# Uncharacterized protein (TGGT1_225120) in Toxoplasma gondii

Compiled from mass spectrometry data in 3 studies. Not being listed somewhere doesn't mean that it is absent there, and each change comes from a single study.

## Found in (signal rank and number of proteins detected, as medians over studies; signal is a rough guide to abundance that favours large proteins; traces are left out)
cultured cells — no. 1700 of 2600 (1 study)

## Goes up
Toxoplasma gondii GT1 tachyzoites purified from infected human foreskin fibroblast cultures | iron depletion (deferoxamine) vs control | 3.7-fold (n=3)
Toxoplasma gondii tachyzoites (RH dKU80 background) complemented with TgPRO, grown in human fibroblasts and isolated | 1% oxygen vs 21% oxygen, in parasites with wild-type TgPRO | 1.4-fold (n=3)